Oat (Ornithine aminotransferase, mitochondrial) in Mus musculus (entries 1 to 293 of 587)

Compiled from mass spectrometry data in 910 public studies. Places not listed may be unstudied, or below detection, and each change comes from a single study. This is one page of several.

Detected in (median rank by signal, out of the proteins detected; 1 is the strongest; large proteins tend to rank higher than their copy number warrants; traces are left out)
- small intestine epithelium; #15 of 4200 (2 studies, 12 to 18)
- intestinal organoids; #23 of 4600 (3 studies, 9 to 37)
- lymph node fibroblastic reticular cells; #42 of 2800 (1 study)
- lung fibroblasts; #83 of 7100 (1 study)
- Y1 cells; #61 of 3400 (1 study)
- cortical cultures; #69 of 4200 (1 study)
- jejunum; #74 of 4500 (4 studies, 24 to 140)
- small intestine; #92 of 5200 (3 studies, 86 to 350)
- intestine; #110 of 6000 (4 studies, 49 to 260)
- orthotopic ovarian tumor; #45 of 930 (1 study)
- cortical cultures (Mus musculus with Human alphaherpesvirus 1); #99 of 4100 (1 study)
- astrocytes; #130 of 6800 (2 studies, 120 to 140)
- ileum; #65 of 1600 (3 studies, 51 to 240)
- type II pneumocytes; #68 of 1600 (1 study)
- colon crypt stem cells; #71 of 1600 (1 study)
- pulmonary artery smooth muscle cells; #84 of 2200 (1 study)
- cancer-associated fibroblasts; #150 of 5500 (1 study)
- alveolar type 2 cells; #140 of 3700 (1 study)
- ileum (Mus musculus with Schistosoma mansoni); #74 of 1100 (1 study)
- NCU10K cells; #170 of 3600 (1 study)
- right atrium; #220 of 5500 (2 studies, 200 to 240)
- colon absorptive progenitor cells; #120 of 1600 (1 study)
- IMG microglial cells; #270 of 7700 (2 studies, 110 to 420)
- suprachiasmatic nucleus; #120 of 1500 (1 study)
- posterior presomitic mesoderm; #270 of 7400 (1 study)
- mixed forebrain culture; #180 of 3300 (1 study)
- left atrium; #240 of 5300 (2 studies, 230 to 240)
- cortico-hippocampal neurons; #200 of 3800 (1 study)
- MIN6 cells; #250 of 5600 (2 studies)
- pericytes; #240 of 5000 (1 study)
- granulosa cells; #190 of 3200 (1 study)
- proximal colon; #260 of 5900 (1 study)
- intestinal epithelial cells; #290 of 7300 (1 study)
- liver; #230 of 4300 (99 studies, middle half 150 to 350)
- MEF cells; #260 of 5100 (1 study)
- hepatoma cells; #350 of 8600 (1 study)
- trachea; #130 of 1300 (1 study)
- cardiac outflow tract; #300 of 6200 (1 study)
- large intestine; #320 of 7300 (1 study)
- left ventricle; #260 of 4700 (6 studies, 230 to 1900)
- superior mesenteric artery; #190 of 2400 (1 study)
- calvarial osteoblasts; #280 of 4800 (1 study)
- TtT/GF cells; #180 of 2000 (1 study)
- preCFU-E bone marrow progenitors; #280 of 4400 (1 study)
- J774A.1 cells; #340 of 5900 (1 study)
- anterior presomitic mesoderm; #380 of 7500 (1 study)
- cecum; #290 of 4200 (1 study)
- colon secretory progenitor cells; #150 of 1100 (1 study)
- fibroblasts; #370 of 6400 (2 studies, 220 to 510)
- rectus femoris muscle; #240 of 2700 (1 study)
- colon enterocytes; #180 of 1500 (1 study)
- hippocampal neurons; #400 of 7300 (2 studies, 330 to 480)
- kidney tubules; #370 of 6100 (2 studies, 300 to 440)
- GT1-7 cells; #290 of 3700 (1 study)
- NIH-3T3 cells; #310 of 4100 (10 studies, middle half 240 to 420)
- bone marrow-derived dendritic cells (Mus musculus with Murine coronavirus); #250 of 2600 (1 study)
- spinal cord neural stem cells; #360 of 5400 (1 study)
- right ventricle; #340 of 4800 (4 studies, 270 to 2000)
- submandibular gland; #310 of 3900 (1 study)
- somites; #430 of 7500 (1 study)
- distal colon; #380 of 6000 (1 study)
- aortic root; #250 of 2400 (1 study)
- embryonic fibroblasts; #350 of 4800 (26 studies, middle half 270 to 660)
- primary neurons; #360 of 5000 (2 studies, 140 to 580)
- kidney (Mus musculus with Mouse kidney parvovirus); #230 of 2100 (1 study)
- cardiomyocytes; #220 of 1800 (3 studies, 200 to 260)
- glomerulus; #330 of 4200 (5 studies, 310 to 1700)
- Th17 cells; #350 of 4600 (2 studies, 330 to 360)
- lung; #370 of 5000 (22 studies, middle half 250 to 490)
- hippocampal slice culture; #220 of 1800 (1 study)
- neural stem cells; #310 of 3600 (4 studies, 71 to 1400)
- B16-F10 cells; #450 of 7400 (1 study)
- activated B cells; #460 of 7800 (2 studies, 420 to 500)
- cardiac endothelial cells; #250 of 2100 (1 study)
- MutuDC cells; #430 of 6400 (1 study)
- BV-2 cells; #420 of 6000 (5 studies, 350 to 1100)
- J774A.1 macrophages; #54 of 98 (1 study)
- sublingual gland; #340 of 3900 (1 study)
- colon epithelial cells; #380 of 4700 (5 studies, 210 to 910)
- osteoclasts; #320 of 3400 (1 study)
- C2C12 cells; #430 of 6100 (2 studies, 320 to 540)
- cortical astrocytes; #350 of 3900 (2 studies, 100 to 590)
- BMA3.1A7 cells; #420 of 5500 (1 study)
- Paneth cells; #380 of 4600 (1 study)
- hematopoietic progenitor cells; #460 of 6600 (1 study)
- tenocytes; #450 of 6200 (1 study)
- pancreatic epithelial cells; #420 of 5400 (1 study)
- thoracic aorta; #380 of 4400 (2 studies, 300 to 460)
- kidney; #390 of 4600 (29 studies, middle half 220 to 580)
- midbrain; #410 of 5100 (1 study)
- primary myoblasts; #410 of 5000 (2 studies, 290 to 540)
- Ba/F3 cells; #420 of 4900 (3 studies, 370 to 710)
- muscle stem cells; #460 of 5900 (2 studies, 350 to 560)
- cortical neurons (Mus musculus with West Nile virus); #420 of 4800 (1 study)
- hematopoietic stem cells; #430 of 5100 (2 studies, 330 to 530)
- primary hepatocytes; #430 of 4900 (2 studies, 360 to 490)
- heart left ventricle; #310 of 2500 (8 studies, middle half 280 to 340)
- heart infarct border zone; #330 of 2900 (1 study)
- Paneth cells (Mus musculus with Salmonella enterica); #420 of 4600 (1 study)
- dorsal root ganglion; #540 of 7900 (3 studies, 490 to 1200)
- iKras PDAC cells; #450 of 5100 (1 study)
- C2C12 myoblasts; #260 of 1700 (1 study)
- AML12 cells; #410 of 4100 (3 studies, 290 to 540)
- RAW264.7 cells; #450 of 4900 (5 studies, 290 to 660)
- skin fibroblasts; #470 of 5400 (1 study)
- B16 cells; #500 of 5600 (1 study)
- cortical neurons; #480 of 4900 (9 studies, middle half 460 to 660)
- heart; #400 of 3400 (38 studies, middle half 310 to 500)
- nucleus pulposus; #460 of 4300 (1 study)
- ovary; #580 of 6900 (2 studies, 460 to 700)
- small mesenteric artery; #230 of 1100 (1 study)
- muscle satellite cells; #370 of 2700 (1 study)
- bone marrow inflammatory monocytes; #580 of 6700 (1 study)
- colon; #420 of 3400 (11 studies, middle half 330 to 540)
- olfactory bulb; #430 of 3600 (3 studies, 320 to 830)
- KPK cells; #430 of 3700 (1 study)
- mIMCD-3 cells; #510 of 5100 (2 studies, 490 to 540)
- stomach; #650 of 7700 (3 studies, 590 to 810)
- mesangial cells; #440 of 3500 (1 study)
- epididymal white adipose tissue; #520 of 4800 (5 studies, 340 to 1000)
- Neuro-2a cells; #540 of 5200 (4 studies, 200 to 750)
- cochlea; #270 of 1300 (1 study)
- lung adenocarcinoma cells; #560 of 5500 (1 study)
- immortalized bone marrow-derived macrophages; #500 of 4400 (5 studies, 430 to 1500)
- blood progenitor cells; #690 of 8300 (1 study)
- CLU177 cells; #490 of 4100 (1 study)
- LM3 cells; #580 of 5800 (1 study)
- neural retina; #600 of 6200 (2 studies, 570 to 640)
- kidney glomerulus; #720 of 8800 (1 study)
- cortical thymic epithelial cells; #420 of 2900 (1 study)
- neuroblastoma tumor; #710 of 8200 (2 studies, 460 to 960)
- aorta; #410 of 2800 (6 studies, 230 to 500)
- macrophages; #590 of 5500 (2 studies, 550 to 630)
- liver-recruited macrophages; #540 of 4600 (1 study)
- aortic arch; #350 of 1900 (2 studies, 280 to 430)
- kidney cortex; #340 of 1700 (2 studies, 240 to 430)
- subcutaneous white adipose tissue; #640 of 6100 (3 studies, 540 to 770)
- colon tuft cells; #240 of 830 (1 study)
- back skin; #490 of 3600 (1 study)
- brain endothelial cells; #540 of 4300 (5 studies, 320 to 1800)
- Pfa1 cells; #530 of 4100 (1 study)
- circle of Willis; #520 of 4000 (1 study)
- peritoneal macrophages; #680 of 6800 (1 study)
- glomeruli; #820 of 9700 (1 study)
- adipose tissue; #680 of 6500 (1 study)
- gastric epithelial cells; #560 of 4400 (1 study)
- podocytes; #620 of 5500 (2 studies, 490 to 760)
- KP-1 cells; #520 of 3600 (1 study)
- cornea; #270 of 1000 (2 studies, 190 to 360)
- intestinal juice; #160 of 360 (1 study)
- muscle; #510 of 3500 (2 studies, 430 to 590)
- middle cerebral artery; #280 of 1100 (1 study)
- bone marrow pro/pre-B cells; #560 of 4200 (1 study)
- visceral adipose tissue; #700 of 6300 (2 studies, 540 to 850)
- neural progenitor cells; #430 of 2400 (3 studies, 140 to 700)
- lung tumor; #620 of 5000 (2 studies, 300 to 940)
- spleen; #690 of 6100 (13 studies, middle half 530 to 890)
- subcutaneous adipose tissue; #710 of 6200 (2 studies, 560 to 860)
- embryo; #680 of 5400 (2 studies, 360 to 1000)
- forepaw; #540 of 3500 (1 study)
- quadriceps muscle; #520 of 3100 (3 studies, 380 to 640)
- sciatic nerve; #760 of 6400 (5 studies, 530 to 990)
- Hepa 1-6 cells; #750 of 6100 (2 studies, 330 to 1200)
- bone marrow-derived dendritic cells; #510 of 2900 (2 studies, 410 to 610)
- activated T cells; #460 of 2300 (1 study)
- AML cells; #720 of 5600 (1 study)
- C2C12 myotubes; #590 of 3700 (4 studies, 430 to 1100)
- reprogrammed hepatocytes; #600 of 3800 (1 study)
- embryonic cerebral cortex; #760 of 6200 (2 studies, 650 to 870)
- cytotoxic T cells; #790 of 6600 (5 studies, 650 to 880)
- spermatocytes; #820 of 7000 (1 study)
- abscess interface (Mus musculus with Staphylococcus aureus); #460 of 2200 (1 study)
- spleen B cells; #760 of 5900 (2 studies, 660 to 850)
- alveolar macrophages; #620 of 4000 (1 study)
- microglia; #710 of 5200 (9 studies, middle half 680 to 1100)
- N9 microglia; #780 of 6300 (1 study)
- gastrocnemius muscle; #550 of 3100 (6 studies, 360 to 750)
- diaphragm; #780 of 6100 (1 study)
- gonadal white adipocytes; #870 of 7600 (1 study)
- lymph node T cells; #840 of 7000 (1 study)
- kidney medullary cells; #650 of 4200 (1 study)
- Hoxb8 progenitor cells; #700 of 4800 (1 study)
- skin; #520 of 2600 (4 studies, 250 to 1000)
- head; #780 of 5800 (1 study)
- skeletal muscle fibers; #440 of 1800 (1 study)
- forebrain; #710 of 4700 (2 studies, 690 to 730)
- triceps brachii muscle; #470 of 2000 (1 study)
- retinal progenitor cells; #730 of 4700 (1 study)
- hepatocytes; #660 of 3900 (5 studies, 150 to 1300)
- LSK hematopoietic stem and progenitor cells; #420 of 1500 (1 study)
- T-cell blasts; #690 of 4100 (1 study)
- Hoxb8-derived macrophages; #780 of 5100 (2 studies, 210 to 1300)
- kidney abscess (Mus musculus with Staphylococcus aureus); #500 of 2100 (1 study)
- spinal cord macrophages; #1000 of 8400 (1 study)
- oocytes and preimplantation embryos; #560 of 2600 (1 study)
- ML-1 cells; #910 of 7000 (1 study)
- retina; #600 of 3000 (16 studies, middle half 470 to 770)
- bone marrow-derived macrophages; #650 of 3600 (13 studies, middle half 430 to 810)
- skeletal muscle; #630 of 3300 (15 studies, middle half 420 to 730)
- mast cells; #890 of 6600 (1 study)
- testis; #790 of 5200 (9 studies, middle half 480 to 1200)
- thalamus; #790 of 5200 (2 studies, 730 to 860)
- pre-B cells; #610 of 3000 (2 studies, 600 to 610)
- B cells; #860 of 6000 (3 studies, 660 to 1000)
- marginal zone B cells; #790 of 4900 (1 study)
- preMegE bone marrow progenitors; #730 of 4200 (1 study)
- splenic marginal zone B cells; #790 of 4900 (1 study)
- gastruloids; #800 of 5000 (1 study)
- activated splenocytes; #810 of 5000 (1 study)
- soleus muscle; #670 of 3500 (8 studies, middle half 430 to 830)
- γδT17 cells; #890 of 6100 (1 study)
- T cells; #890 of 6100 (3 studies, 820 to 920)
- CD8+ T cells; #920 of 6500 (15 studies, middle half 600 to 1300)
- NSC-34 cells; #910 of 6300 (1 study)
- gonadal adipose tissue; #920 of 6400 (1 study)
- sperm; #750 of 4200 (3 studies, 330 to 1000)
- RAW264.7 cells (Mus musculus with Streptococcus suis); #610 of 2800 (1 study)
- Hoxb8-FL cells; #590 of 2600 (1 study)
- intestinal dendritic cells; #280 of 580 (1 study)
- small cell lung cancer cells; #880 of 5700 (1 study)
- bone marrow; #780 of 4400 (4 studies, 450 to 1100)
- pancreatic cancer cells; #990 of 7100 (1 study)
- striatum; #840 of 5100 (9 studies, middle half 560 to 1100)
- prefrontal cortex; #900 of 5600 (4 studies, 680 to 1200)
- colon epithelium (Mus musculus with Citrobacter rodentium); #960 of 6300 (1 study)
- cornea (Mus musculus with Homo sapiens); #350 of 830 (1 study)
- immortalized macrophages; #710 of 3400 (2 studies, 610 to 810)
- embryonic heart ventricle; #270 of 500 (1 study)
- corpus callosum; #870 of 5100 (2 studies, 860 to 880)
- activated CD4+ T cells; #830 of 4600 (2 studies, 700 to 960)
- forearm bone; #980 of 6400 (1 study)
- EpH4 cells; #520 of 1800 (1 study)
- paw skin; #1000 of 6900 (2 studies)
- Purkinje cells; #640 of 2600 (1 study)
- CT26 cells; #570 of 2100 (1 study)
- hypothalamus; #780 of 3900 (9 studies, middle half 640 to 840)
- germinal vesicle oocytes; #770 of 3800 (2 studies, 660 to 880)
- splenic red pulp macrophages; #1000 of 6400 (1 study)
- thymus; #1100 of 7800 (3 studies, 680 to 1200)
- tibialis anterior muscle; #560 of 2000 (3 studies, 450 to 690)
- forebrain excitatory neurons; #870 of 4700 (1 study)
- cultured microglia; #1100 of 7000 (1 study)
- back skin dermis; #570 of 1900 (1 study)
- tail tendon; #640 of 2300 (1 study)
- lacrimal gland; #510 of 1500 (1 study)
- Th2 cells; #1100 of 7200 (2 studies, 630 to 1600)
- bone marrow monocytes; #860 of 4100 (1 study)
- cerebellum; #810 of 3600 (11 studies, middle half 570 to 980)
- hippocampus; #870 of 4100 (46 studies, middle half 710 to 1100)
- pelvis; #1100 of 6100 (1 study)
- calvaria; #920 of 4600 (1 study)
- MPC3 cells; #680 of 2500 (1 study)
- pluripotent stem cells; #1100 of 7000 (1 study)
- prostate; #760 of 3100 (2 studies, 730 to 790)
- fetal liver HSPCs; #840 of 3800 (1 study)
- monocytic MDSCs; #590 of 1900 (1 study)
- spermatogonia; #1100 of 5900 (2 studies, 900 to 1200)
- pancreatic cancer organoids; #990 of 5100 (1 study)
- bEnd.3 cells; #1000 of 5300 (2 studies, 900 to 1100)
- spinal cord stem cell cultures; #970 of 4900 (1 study)
- extensor digitorum longus muscle; #810 of 3400 (2 studies, 620 to 990)
- MC3T3 cells; #300 of 480 (1 study)
- femur; #850 of 3700 (2 studies, 700 to 1000)
- CD4+ T cells; #1100 of 6600 (8 studies, middle half 1000 to 1300)
- peritoneal exudate cells; #960 of 4700 (1 study)
- frontal cortex; #920 of 4200 (3 studies, 370 to 1200)
- brain; #940 of 4400 (44 studies, middle half 740 to 1100)
- peritoneal mast cells; #980 of 4700 (1 study)
- LLC cells; #1100 of 5500 (1 study)
- liver endothelial cells; #920 of 4100 (1 study)
- cortex; #830 of 3400 (4 studies, 760 to 980)
- oocytes; #760 of 2800 (6 studies, 330 to 1100)
- gonadal white adipose tissue; #470 of 1000 (1 study)
- liver sinusoidal endothelial cells; #1200 of 6500 (1 study)
- ventral tegmental area; #840 of 3200 (1 study)
- brown adipose tissue; #970 of 4300 (11 studies, middle half 660 to 1100)
- dentate gyrus; #910 of 3800 (2 studies, 880 to 950)
- leukemia stem cells; #1200 of 6100 (2 studies, 350 to 2000)
- cerebral microvessels; #710 of 2300 (1 study)
- mini-oocytes; #1200 of 6000 (1 study)
- neocortex; #1100 of 5100 (1 study)
- nucleus accumbens; #660 of 1900 (3 studies, 510 to 1300)
- CGR8 cells; #1200 of 6000 (1 study)
- embryonic stem cells; #1100 of 4900 (26 studies, middle half 780 to 1400)
- induced regulatory T cells; #950 of 3800 (1 study)
- dorsal root ganglion macrophages; #670 of 1900 (1 study)
- Pfa1 embryonic fibroblasts; #690 of 1900 (1 study)
- lens; #870 of 3100 (2 studies, 720 to 1000)
- cerebral cortex; #1100 of 4500 (15 studies, middle half 800 to 1200)
- embryo head; #1400 of 7400 (1 study)
- ventral mesencephalon; #620 of 1500 (1 study)
- brainstem; #940 of 3300 (1 study)
- intestinal crypts; #1000 of 3800 (2 studies, 950 to 1100)